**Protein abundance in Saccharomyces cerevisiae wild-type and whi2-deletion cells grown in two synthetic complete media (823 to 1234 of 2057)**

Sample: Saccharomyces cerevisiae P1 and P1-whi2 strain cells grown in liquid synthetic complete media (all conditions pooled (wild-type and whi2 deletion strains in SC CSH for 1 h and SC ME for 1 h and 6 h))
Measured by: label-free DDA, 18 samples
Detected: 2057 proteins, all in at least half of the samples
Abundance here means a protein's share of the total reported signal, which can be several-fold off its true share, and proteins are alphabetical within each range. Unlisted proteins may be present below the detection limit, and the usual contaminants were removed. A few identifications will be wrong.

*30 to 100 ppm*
Adenine deaminase (AAH1); tRNA(Thr) (cytosine(32)-N(3))-methyltransferase (ABP140); Acetyl-CoA hydrolase (ACH1); Homocitrate dehydratase, mitochondrial (ACO2); Phosphoribosylglycinamide formyltransferase (ADE8); Alcohol dehydrogenase 5 (ADH5); Hsp90 co-chaperone AHA1 (AHA1); Protein AIM2 (AIM2); Altered inheritance rate of mitochondria protein 29 (AIM29); Altered inheritance of mitochondria protein 41, mitochondrial (AIM41); Altered inheritance of mitochondria protein 46, mitochondrial (AIM46); Protein AIM7 (AIM7); Altered inheritance of mitochondria protein 9, mitochondrial (AIM9); Aldehyde dehydrogenase [NAD(P)+] 2 (ALD3); Alpha-1,3/1,6-mannosyltransferase ALG2 (ALG2); Alanine aminotransferase, mitochondrial (ALT1); AMP deaminase (AMD1); Aspartyl aminopeptidase 4 (APE4); Actin-related protein 2/3 complex subunit 4 (ARC19); N-terminal acetyltransferase A complex catalytic subunit ARD1 (ARD1); Aromatic amino acid aminotransferase 2 (ARO9); Histone chaperone ASF1 (ASF1); ATP synthase subunit 4, mitochondrial (ATP4).
Protein BCH1 (BCH1); Protein BCP1 (BCP1); (R,R)-butanediol dehydrogenase (BDH1); GTPase-activating protein BEM2/IPL2 (BEM2); Biotin synthase, mitochondrial (BIO2); Ribosome biogenesis protein BMS1 (BMS1); Kynureninase (BNA5); Nicotinate-nucleotide pyrophosphorylase [carboxylating] (BNA6); UBP3-associated protein BRE5 (BRE5); Phosphopantothenate--cysteine ligase CAB2 (CAB2); Phosphopantetheine adenylyltransferase (CAB4); F-actin-capping protein subunit beta (CAP2); Cell division control protein 11 (CDC11); Thymidylate synthase (CDC21); Cyclin-dependent kinase 1 (CDC28); Hsp90 co-chaperone Cdc37 (CDC37); Cell division control protein 53 (CDC53); CDP-diacylglycerol--serine O-phosphatidyltransferase (CHO1); Chitin biosynthesis protein CHS5 (CHS5); Proteasome-interacting protein CIC1 (CIC1); Casein kinase II subunit alpha' (CKA2); Choline kinase (CKI1); Calcium/calmodulin-dependent protein kinase II (CMK2).
2-methoxy-6-polyprenyl-1,4-benzoquinol methylase, mitochondrial (COQ5); Peptidyl-prolyl cis-trans isomerase C, mitochondrial (CPR3); Importin alpha re-exporter (CSE1); Centromere DNA-binding protein complex CBF3 subunit C (CTF13); Cu(2+) suppressing and bleomycin sensitive protein 1 (CUB1); ATP-dependent RNA helicase DBP10 (DBP10); ATP-dependent RNA helicase DBP9 (DBP9); Inactive diphosphatase DCS2 (DCS2); Diphosphoinositol polyphosphate phosphohydrolase DDP1 (DDP1); Dimethyladenosine transferase (DIM1); Exosome complex exonuclease DIS3 (DIS3); Dynamin-related protein DNM1 (DNM1); 2-deoxyglucose-6-phosphate phosphatase 2 (DOG2/DOG1); Peroxiredoxin DOT5 (DOT5); Sphingosine-1-phosphate lyase (DPL1); Fe-S cluster assembly protein DRE2 (DRE2); Ubiquitin domain-containing protein DSK2 (DSK2); Deoxyuridine 5'-triphosphate nucleotidohydrolase (DUT1); Protein EAP1 (EAP1); rRNA-processing protein EBP2 (EBP2); Probable ATP-dependent RNA helicase DHR1 (ECM16); Protein-lysine N-methyltransferase EFM5 (EFM5); Elongator complex protein 2 (ELP2).
Elongator complex protein 3 (ELP3); Endoplasmic reticulum membrane protein complex subunit 10 (EMC10); ER membrane protein complex subunit 2 (EMC2); Ribosomal RNA small subunit methyltransferase NEP1 (EMG1); Protein EMP47 (EMP47); Essential for maintenance of the cell wall protein 1 (EMW1); Actin cytoskeleton-regulatory complex protein END3 (END3); Essential nuclear protein 1 (ENP1); Delta(14)-sterol reductase ERG24 (ERG24); Lanosterol synthase ERG7 (ERG7); ER-derived vesicles protein ERV29 (ERV29); Peptidyl-prolyl cis-trans isomerase ESS1 (ESS1); Enoyl-[acyl-carrier-protein] reductase, mitochondrial (ETR1); Protein disulfide-isomerase EUG1 (EUG1); Oxaloacetate tautomerase FMP41, mitochondrial (FMP41); Protein FMP52, mitochondrial (FMP52); GTP cyclohydrolase 1 (FOL2); Sideroflexin FSF1 (FSF1); H/ACA ribonucleoprotein complex subunit GAR1 (GAR1); Translation initiation factor eIF2B subunit delta (GCD2); Translation initiation factor eIF2B subunit epsilon (GCD6); Translation initiation factor eIF2B subunit beta (GCD7); NAD-specific glutamate dehydrogenase (GDH2).
Golgi to ER traffic protein 2 (GET2); ADP-ribosylation factor-binding protein GGA1 (GGA1); Hydroxyacylglutathione hydrolase, cytoplasmic isozyme (GLO2); ADP-ribosylation factor GTPase-activating protein GLO3 (GLO3); Glycogen phosphorylase (GPH1); Glutaredoxin-1 (GRX1); Monothiol glutaredoxin-3 (GRX3); Glycogen [starch] synthase isoform 2 (GSY2); Glutathione S-transferase 1 (GTT1); Elongation factor 1 alpha-like protein (HBS1); ATP-dependent RNA helicase HCA4 (HCA4); Heterogeneous nuclear rnp K-like protein 2 (HEK2); Uroporphyrinogen decarboxylase (HEM12); Fatty aldehyde dehydrogenase HFD1 (HFD1); Protein HGH1 (HGH1); Histone H1 (HHO1); High mobility group protein 1 (HMO1); Protein arginine N-methyltransferase 1 (HMT1); Casein kinase I homolog HRR25 (HRR25); Heat shock protein 78, mitochondrial (HSP78); High-affinity glucose transporter HXT2 (HXT2); Isocitrate dehydrogenase [NAD] subunit 2, mitochondrial (IDH2); Isocitrate dehydrogenase [NADP] (IDP3/IDP2).
mRNA stability protein IGO1 (IGO1); Polyphosphatidylinositol phosphatase INP53 (INP53); Increased sodium tolerance protein 2 (IST2); ISWI chromatin-remodeling complex ATPase ISW1 (ISW1); Myo-inositol transporter 1 (ITR1); Importin subunit beta-2 (KAP104); Dihydrolipoyllysine-residue succinyltransferase component of 2-oxoglutarate dehydrogenase complex, mitochondrial (KGD2); Beta-glucan synthesis-associated protein KRE6 (KRE6); Probable mannosyltransferase KTR3 (KTR3); Probable mannosyltransferase KTR4 (KTR4); U3 small nucleolar ribonucleoprotein protein LCP5 (LCP5); Protein LSM12 (LSM12); LSM complex subunit LSM2 (LSM2); LSM complex subunit LSM6 (LSM6); Homoaconitase, mitochondrial (LYS4); Ribosome biogenesis protein MAK21 (MAK21); ATP-dependent RNA helicase MAK5 (MAK5); Protein kinase MCK1 (MCK1); Malate dehydrogenase, cytoplasmic (MDH2); Mitochondrial distribution and morphology protein 38 (MDM38); Methylenetetrahydrofolate reductase 2 (MET13); Folylpolyglutamate synthase (MET7); S-methyl-5'-thioadenosine phosphorylase (MEU1).
Mitochondrial genome maintenance protein MGM101 (MGM101); Alpha-1,2-mannosyltransferase MNN2 (MNN2); Mannan polymerase complexes subunit MNN9 (MNN9); Nuclear import protein MOG1 (MOG1); U3 small nucleolar RNA-associated protein MPP10 (MPP10); Myosin-3 (MYO3); Nuclear polyadenylated RNA-binding protein 3 (NAB3); ATP-dependent helicase NAM7 (NAM7); NET1-associated nuclear protein 1 (NAN1); Probable 26S proteasome regulatory subunit p28 (NAS6); Carbonic anhydrase (NCE103); Cysteine desulfurase, mitochondrial (NFS1); Non-histone chromosomal protein 6B (NHP6B); Nucleoporin NIC96 (NIC96); 60S ribosome subunit biogenesis protein NIP7 (NIP7); Omega-amidase NIT3 (NIT3); Pro-apoptotic serine protease NMA111 (NMA111); Glycylpeptide N-tetradecanoyltransferase (NMT1); Nucleolar GTP-binding protein 2 (NOG2); Nucleolar protein 13 (NOP13); Nucleolar complex protein 14 (NOP14); Ribosome biogenesis protein 15 (NOP15); Nucleolar protein 16 (NOP16).
Nucleolar protein 9 (NOP9); Nuclear protein localization protein 4 (NPL4); Ribosome biogenesis protein NSA2 (NSA2); Nucleoporin NUP133 (NUP133); Nucleoporin NUP57 (NUP57); Protein PAL1 (PAL1); Transcription factor PDR1 (PDR1); Vacuolar protein sorting/targeting protein VPS10 (PEP1); Processing of GAS1 and ALP protein 2 (PGA2); Plasma membrane-associated coenzyme Q6 reductase PGA3 (PGA3); Prohibitin-2 (PHB2); Inorganic phosphate transporter PHO86 (PHO86); Lon protease homolog, mitochondrial (PIM1); CDP-diacylglycerol--inositol 3-phosphatidyltransferase (PIS1); Lysophospholipase 1 (PLB1); Dolichyl-phosphate-mannose--protein mannosyltransferase 4 (PMT4); rDNA transcriptional regulator POL5 (POL5); Serine/threonine-protein phosphatase PP2A-1 catalytic subunit (PPH21); Serine/threonine-protein phosphatase T (PPT1); Proteasome subunit beta type-4 (PRE1); Phosphoribomutase (PRM15); Ribose-phosphate pyrophosphokinase 4 (PRS4); Peroxiredoxin PRX1, mitochondrial (PRX1).
[Pyruvate dehydrogenase [acetyl-transferring]]-phosphatase 1, mitochondrial (PTC5); Pumilio homology domain family member 6 (PUF6); Protein PUN1 (PUN1); Proteasome subunit beta type-2 (PUP1); tRNA pseudouridine synthase 1 (PUS1); Delta-1-pyrroline-5-carboxylate dehydrogenase, mitochondrial (PUT2); Periodic tryptophan protein 1 (PWP1); DNA repair protein RAD51 (RAD51); Ribosome-interacting GTPase 1 (RBG1); Regulator of calcineurin 2 (RCN2); Coatomer subunit zeta (RET3); Replication factor A protein 2 (RFA2); Protein RFS1 (RFS1); Ribosome assembly protein 1 (RIA1); Single-stranded DNA-binding protein RIM1, mitochondrial (RIM1); Ribosome biogenesis ATPase RIX7 (RIX7); Ribosome biogenesis protein RLP7 (RLP7); [PIN+] prion protein RNQ1 (RNQ1); DNA-directed RNA polymerase I subunit RPA34 (RPA34); DNA-directed RNA polymerases I, II, and III subunit RPABC5 (RPB10); DNA-directed RNA polymerase II subunit RPB4 (RPB4); DNA-directed RNA polymerases I, II, and III subunit RPABC3 (RPB8); DNA-directed RNA polymerases I, II, and III subunit RPABC4 (RPC10).
Ribosome biogenesis protein RPF2 (RPF2); Large ribosomal subunit protein eL22B (RPL22B); DNA-directed RNA polymerase III subunit RPC1 (RPO31); Large ribosomal subunit protein P1A (RPP1A); Small ribosomal subunit protein uS14B (RPS29B); Ribosome quality control complex subunit 2 (RQC2); Ribosomal RNA-processing protein 15 (RRP15); ATP-dependent rRNA helicase RRP3 (RRP3); Chromatin structure-remodeling complex protein RSC8 (RSC8); Restriction of telomere capping protein 3 (RTC3); Retrograde regulation protein 2 (RTG2); Serine/threonine-protein phosphatase 2A 56 kDa regulatory subunit delta isoform (RTS1); Something about silencing protein 10 (SAS10); Co-chaperone protein SBA1 (SBA1); DnaJ-related protein SCJ1 (SCJ1); Protein phosphatase 1 regulatory subunit SDS22 (SDS22); Protein SDS23 (SDS23); Protein SDS24 (SDS24); Protein transport protein SEC1 (SEC1); COPII coat assembly protein SEC16 (SEC16); Protein transport protein SEC22 (SEC22); Signal recognition particle subunit SEC65 (SEC65); Translocation protein SEC66 (SEC66).
D-3-phosphoglycerate dehydrogenase 2 (SER33); Histone-lysine N-methyltransferase, H3 lysine-36 specific (SET2); SED5-binding protein 2 (SFB2); SED5-binding protein 3 (SFB3); Small glutamine-rich tetratricopeptide repeat-containing protein 2 (SGT2); UBX domain-containing protein 1 (SHP1); Seventh homolog of septin 1 (SHS1); Serine/threonine-protein phosphatase PP1-1 (SIT4); Actin cytoskeleton-regulatory complex protein SLA1 (SLA1); 1-acyl-sn-glycerol-3-phosphate acyltransferase (SLC1); Protein SLY1 (SLY1); Ubiquitin-like protein SMT3 (SMT3); Carbon catabolite-derepressing protein kinase (SNF1); 5'-AMP-activated protein kinase subunit gamma (SNF4); Pyridoxal 5'-phosphate synthase subunit SNZ1 (SNZ1); 6-phosphogluconolactonase-like protein 2 (SOL2); 27S pre-rRNA (guanosine(2922)-2'-O)-methyltransferase (SPB1); S-adenosylmethionine decarboxylase proenzyme (SPE2); Transcription factor SPN1 (SPN1); Transcription elongation factor SPT5 (SPT5); Signal recognition particle receptor subunit alpha homolog (SRP101); Signal recognition particle subunit SRP14 (SRP14); Suppressor protein SRP40 (SRP40).
Signal recognition particle subunit SRP54 (SRP54); Signal recognition particle subunit SRP68 (SRP68); Protein SSO2 (SSO2); ATPase-stabilizing factor 15 kDa protein (STF2); Nuclear protein STH1/NPS1 (STH1); Dolichyl-diphosphooligosaccharide--protein glycosyltransferase subunit STT3 (STT3); RNA polymerase II transcriptional coactivator SUB1 (SUB1); Styryl dye vacuolar localization protein 3 (SVL3); Suppressor of yeast profilin deletion (SYP1); Transcription initiation factor TFIID subunit 14 (TAF14); Tricalbin-1 (TCB1); Protein THO1 (THO1); Eukaryotic initiation factor 4F subunit p130 (TIF4632); Mitochondrial import inner membrane translocase subunit TIM23 (TIM23); Mitochondrial import inner membrane translocase subunit TIM44 (TIM44); Mitochondrial import inner membrane translocase subunit TIM50 (TIM50); Translation machinery-associated protein 46 (TMA46); Probable circularly permuted 1,3-beta-glucanase YJL171C (TOH1); Mitochondrial import receptor subunit TOM20 (TOM20); DNA topoisomerase 2 (TOP2); Protein phosphatase PP2A regulatory subunit A (TPD3); tRNA (guanine-N(7)-)-methyltransferase (TRM8); Anthranilate phosphoribosyltransferase (TRP4).
Trehalose synthase complex regulatory subunit TSL1 (TSL1); Ribosome biogenesis protein TSR1 (TSR1); Tubulin alpha-3 chain (TUB3); Thiosulfate sulfurtransferase TUM1 (TUM1); Transposon Ty1-MR1 Gag-Pol polyprotein (TY1B-MR1); Transposon Ty2-C Gag-Pol polyprotein (TY2B-C/TY2B-DR2/TY2B-LR1/…); Ubiquitin-conjugating enzyme E2 1 (UBC1); Ubiquitin carboxyl-terminal hydrolase 3 (UBP3); Ubiquitin fusion degradation protein 1 (UFD1); E4 ubiquitin-protein ligase UFD2 (UFD2); Ubiquitin fusion degradation protein 4 (UFD4); Transcriptional regulator URE2 (URE2); Intracellular protein transport protein USO1 (USO1); Probable secreted beta-glucosidase UTH1 (UTH1); U3 small nucleolar RNA-associated protein 13 (UTP13); U3 small nucleolar RNA-associated protein 14 (UTP14); U3 small nucleolar RNA-associated protein 15 (UTP15); U3 small nucleolar RNA-associated protein 20 (UTP20); U3 small nucleolar RNA-associated protein 4 (UTP4); U3 small nucleolar RNA-associated protein 8 (UTP8); U3 small nucleolar RNA-associated protein 9 (UTP9); Enolase-phosphatase E1 (UTR4); Inositol hexakisphosphate and diphosphoinositol-pentakisphosphate kinase (VIP1).
Intermembrane lipid transfer protein VPS13 (VPS13); Vacuolar protein sorting-associated protein 74 (VPS74); Verprolin (VRP1); Vacuolar transporter chaperone complex subunit 2 (VTC2); Vacuolar transporter chaperone complex subunit 4 (VTC4); Xanthine phosphoribosyltransferase 1 (XPT1); Deoxyribonuclease Tat-D (YBL055C); ATP-dependent bile acid permease (YBT1); Metal resistance protein YCF1 (YCF1); Casein kinase I homolog 2 (YCK2); Uncharacterized protein YDR391C (YDR391C); Uncharacterized isomerase YHI9 (YHI9); Citrate/oxoglutarate carrier protein (YHM2); Uncharacterized protein YHR097C (YHR097C); LOG family protein YJL055W (YJL055W); TMEM14 protein homolog YJR085C (YJR085C); Uncharacterized oxidoreductase YJR096W (YJR096W); Uncharacterized protein YJR142W (YJR142W); Monoglyceride lipase (YJU3); Mitochondrial hydrolase YKR070W (YKR070W); Acyl-protein thioesterase 1 (YLR118C); Putative glutamine amidotransferase YLR126C (YLR126C); Uncharacterized SVF1-like protein YLR225C (YLR225C).
UPF0674 endoplasmic reticulum membrane protein YNR021W (YNR021W); Uncharacterized protein YOL098C (YOL098C); Broad-specificity phosphatase YOR283W (YOR283W); Uncharacterized protein YPR148C (YPR148C); Pyridoxamine 5'-phosphate oxidase homolog (YPR172W); Vacuolar zinc transporter ZRC1 (ZRC1).

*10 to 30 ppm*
Probable metalloreductase AIM14 (AIM14); Altered inheritance of mitochondria protein 6 (AIM6); Apurinic-apyrimidinic endonuclease 1 (APN1); Vacuolar serine-type carboxypeptidase ATG42 (ATG42); Protein BFR2 (BFR2); Proteasome activator BLM10 (BLM10); Citrate synthase, peroxisomal (CIT2); D-lactate dehydrogenase [cytochrome] 1, mitochondrial (DLD1); D-2-hydroxyglutarate--pyruvate transhydrogenase DLD2 (DLD2); Transcription elongation factor S-II (DST1); tRNA-dihydrouridine(47) synthase [NAD(P)(+)] (DUS3); Fatty acid elongase 2 (ELO2); Ribosome biogenesis protein ENP2 (ENP2); Epsin-5 (ENT5); Putative Xaa-Pro aminopeptidase FRA1 (FRA1); 1,3-beta-glucanosyltransferase GAS5 (GAS5); Translation initiation factor eIF2B subunit gamma (GCD1); Glutathione-specific gamma-glutamylcyclotransferase (GCG1); Translation initiation factor eIF2B subunit alpha (GCN3); GRASP65 homolog protein 1 (GRH1); Glutaredoxin-2 (GRX2); Benzil reductase ((S)-benzoin forming) IRC24 (IRC24); Kelch repeat-containing protein 3 (KEL3); KRR1 small subunit processome component (KRR1); RNA polymerase-associated protein LEO1 (LEO1); LSM1-LSM7 complex subunit LSM1 (LSM1); LSM complex subunit LSM7 (LSM7); Protein MAK11 (MAK11); mRNA export factor MEX67 (MEX67); Probable alpha-1,6-mannosyltransferase MNN11 (MNN11).
Alpha-1,2-mannosyltransferase MNN5 (MNN5); Multiple RNA-binding domain-containing protein 1 (MRD1); Peptide methionine sulfoxide reductase (MXR1); Nucleolar protein NET1 (NET1); Nucleolar complex-associated protein 3 (NOC3); Ribosome biogenesis protein NOP53 (NOP53); Nucleolar protein 6 (NOP6); General negative regulator of transcription subunit 3 (NOT3); Protein NRD1 (NRD1); Nucleoporin NUP157 (NUP157); Nucleoporin NUP188 (NUP188); Nucleoporin NUP60 (NUP60); 5-oxoprolinase (OXP1); Protein PAR32 (PAR32); Protease B inhibitor 2 (PBI2); Repressible alkaline phosphatase (PHO8); Nucleoporin POM152 (POM152); Serine/threonine-protein phosphatase PP-Z1 (PPZ1); Periodic tryptophan protein 2 (PWP2); rRNA processing protein RCL1 (RCL1); DNA-binding protein REB1 (REB1); DNA-directed RNA polymerase III subunit RPC2 (RET1); Replication factor C subunit 1 (RFC1); Ribosome biogenesis protein RLP24 (RLP24); Glucosidase 2 subunit alpha (ROT2); DNA-directed RNA polymerase II subunit RPB11 (RPB11); Ribosomal RNA-processing protein 1 (RRP1); Probable family 17 glucosidase SCW11 (SCW11); Succinate dehydrogenase [ubiquinone] flavoprotein subunit, mitochondrial (SDH1); Signal peptidase complex subunit 2 (SPC2).
Signal peptidase complex subunit 3 (SPC3); Ribosome biogenesis protein SSF1 (SSF1); Dolichyl-diphosphooligosaccharide--protein glycosyltransferase subunit SWP1 (SWP1); SMY2 homolog 2 (SYH1); Translation machinery-associated protein 22 (TMA22); Tropomyosin-1 (TPM1); tRNA (guanine(37)-N(1))-methyltransferase (TRM5); Ubiquitin-conjugating enzyme E2 13 (UBC13); Ubiquitin carboxyl-terminal hydrolase 15 (UBP15); U3 small nucleolar RNA-associated protein 21 (UTP21); U3 small nucleolar RNA-associated protein 5 (UTP5); t-SNARE VTI1 (VTI1); UPF0743 protein YCR087C-A (YCR087C-A); UPF0587 protein YCR090C (YCR090C); Uncharacterized protein YDR476C (YDR476C); Endoplasmic reticulum transmembrane protein 1 (YET1); Uncharacterized protein YGL082W (YGL082W); Free methionine-R-sulfoxide reductase (YKL069W); Cell membrane protein YLR413W (YLR413W); Putative ATP-dependent RNA helicase YLR419W (YLR419W); Uncharacterized protein YMR295C (YMR295C); RNA annealing protein YRA2 (YRA2); Zinc finger chaperone ZPR1 (ZPR1); Probable quinone oxidoreductase (ZTA1).